TTP zinc-finger mutant versus wild-type TTP TurboID proximity proteomes in mouse RAW 264.7 macrophages

Tristetraprolin (TTP, Zfp36) promotes decay of inflammatory mRNAs by binding AU-rich elements through its tandem zinc fingers. Wild-type TTP and an RNA-binding-deficient zinc-finger mutant, each fused to TurboID, were expressed in RAW 264.7 macrophages lacking endogenous TTP, and their biotinylated neighbours were captured with streptavidin and compared.

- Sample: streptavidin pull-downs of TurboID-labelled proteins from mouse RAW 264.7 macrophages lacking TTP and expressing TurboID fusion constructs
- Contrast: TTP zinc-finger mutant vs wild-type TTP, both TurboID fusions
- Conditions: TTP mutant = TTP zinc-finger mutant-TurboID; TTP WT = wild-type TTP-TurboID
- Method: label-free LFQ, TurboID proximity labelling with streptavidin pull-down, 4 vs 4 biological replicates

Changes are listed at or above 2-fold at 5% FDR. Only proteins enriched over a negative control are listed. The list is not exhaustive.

Of 1995 proteins tested, 51 were higher and 53 lower in “TTP mutant” than in “TTP WT”.

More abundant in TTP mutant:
gene	fold change	replicates agreeing
Pom121	31-fold	4/4
Mcm3ap	21-fold	4/4
Nrdc	19-fold	4/4
Tnpo1	17-fold	4/4
Kpnb1	16-fold	4/4
Ranbp2	15-fold	4/4
Nup58	13-fold	4/4
Nup214	10-fold	4/4
Usp34	9.9-fold	4/4
Sik3	8.7-fold	4/4
Nup88	8.6-fold	4/4
Nup98	7.9-fold	4/4
Rangap1	7.7-fold	4/4
Nup62	6.4-fold	4/4
Mtcl2	5-fold	4/4
Nup54	4.7-fold	4/4
Ube2i	4.1-fold	4/4
Crybg1	4-fold	4/4
Itprid2	3.9-fold	4/4
Cep295	3.7-fold	4/4
Nin	3.6-fold	4/4
Nckap5l	3.3-fold	4/4
Akna	3.1-fold	4/4
Cep70	2.9-fold	4/4
Kiaa1328	2.9-fold	4/4
Hivep2	2.9-fold	2/2
Cep57l1	2.8-fold	3/3
Stard9	2.6-fold	4/4
Cep68	2.6-fold	4/4
Tsga10	2.5-fold	3/3
Cep131	2.5-fold	4/4
Ica1	2.5-fold	4/4
Ccdc77	2.4-fold	4/4
Spata2	2.4-fold	4/4
Cep57	2.4-fold	4/4
Wdr62	2.3-fold	4/4
Pcm1	2.3-fold	4/4
Rpgrip1l	2.3-fold	4/4
Cdk5rap2	2.3-fold	4/4
Cep152	2.2-fold	4/4
Ppp6r1	2.2-fold	4/4
Pcnt	2.2-fold	4/4
Cep350	2.2-fold	4/4
Scyl2	2.1-fold	4/4
Tbc1d31	2.1-fold	4/4
Aspm	2.1-fold	4/4
Alms1	2.1-fold	4/4
Cct8	2-fold	4/4

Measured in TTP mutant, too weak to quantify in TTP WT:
gene	replicates detected
Zfyve19	4/4
Rcc1	4/4
Sumo1	4/4

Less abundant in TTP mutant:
gene name	fold change	replicates agreeing
Celf1	74-fold	4/4
Rbm47	26-fold	2/2
Stau2	7.6-fold	4/4
Fam120c	7.4-fold	4/4
Fubp3	7-fold	4/4
Pum1	6.9-fold	4/4
Pum2	6.9-fold	4/4
R3hdm1	6.5-fold	4/4
Larp4b	6.2-fold	4/4
Cpeb4	6-fold	4/4
Csde1	5.6-fold	4/4
Tdrd3	5.2-fold	4/4
Apobec3	4.7-fold	4/4
Pabpc1	4.2-fold	4/4
Dzip3	4.1-fold	4/4
Top3b	3.9-fold	4/4
Ptbp3	3.9-fold	4/4
Rc3h1	3.8-fold	4/4
G3bp1	3.8-fold	4/4
Atxn2	3.7-fold	4/4
FAM120A	3.6-fold	4/4
Msi2	3.6-fold	4/4
Unk	3.5-fold	4/4
Mbnl1	3.5-fold	4/4
Upf1	3.5-fold	4/4
Pabpc4	3.5-fold	4/4
Msi1	3.4-fold	4/4
Ythdc2	3.2-fold	4/4
Rbms1/Rbms3	3.2-fold	2/2
R3hdm2	3.2-fold	4/4
Mbnl2	3-fold	4/4
Rbms2	2.9-fold	2/2
Atxn2l	2.7-fold	4/4
Ythdf1	2.7-fold	4/4
Patl1	2.7-fold	4/4
Ythdf3	2.6-fold	4/4
Zfp36l2	2.6-fold	4/4
Ythdf2	2.5-fold	4/4
Larp4	2.5-fold	4/4
Syncrip	2.4-fold	4/4
Nufip2	2.4-fold	4/4
Secisbp2	2.4-fold	4/4
Tnrc6a	2.3-fold	4/4
Hnrnpl	2.2-fold	4/4
Trim56	2.2-fold	4/4
Stau1	2.2-fold	4/4
Nfx1	2.1-fold	4/4
Eif4enif1	2.1-fold	4/4
Prrc2a	2.1-fold	4/4
Ago2	2.1-fold	4/4
Tardbp	2.1-fold	4/4
Zc3hav1	2-fold	4/4

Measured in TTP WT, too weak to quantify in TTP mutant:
gene	replicates detected
Mex3a	4/4

Proteins lower with the mutant are mainly RNA-binding proteins likely co-bound on the same mRNAs, such as Celf1, Rbm47, Pum1/2, Cpeb4, Pabpc1 and Staufen. Proteins higher with the mutant include nuclear pore components (Pom121, Nup214, Nup98, Nup62), import receptors (Kpnb1, Tnpo1) and several centrosomal proteins. This suggests that the mutant spends more time near the nuclear envelope.